== Plasmodium falciparum DNA-directed RNA polymerases I and III subunit RPAC1, putative (PF3D7_1143300) ==

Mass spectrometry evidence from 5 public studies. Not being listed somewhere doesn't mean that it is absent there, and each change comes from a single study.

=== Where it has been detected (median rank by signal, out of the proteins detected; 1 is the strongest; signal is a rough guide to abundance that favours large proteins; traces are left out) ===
- asexual blood stage (Plasmodium falciparum with Homo sapiens)	no. 1400 of 5900 (1 study)
- cultured cells	no. 1300 of 3800 (2 studies, 1000 to 1700)
- gametocytes	no. 1700 of 4300 (1 study)
- cultured cells (Plasmodium falciparum with Homo sapiens)	no. 1500 of 2600 (1 study)

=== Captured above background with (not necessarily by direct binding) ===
- PfSAMS-GFP-BirA pull-down vs wild-type NF54 control pull-down [streptavidin pull-downs from schizont-stage Plasmodium falciparum NF54 parasites cultured in human erythrocytes]: quantified only in PfSAMS BioID (n=3)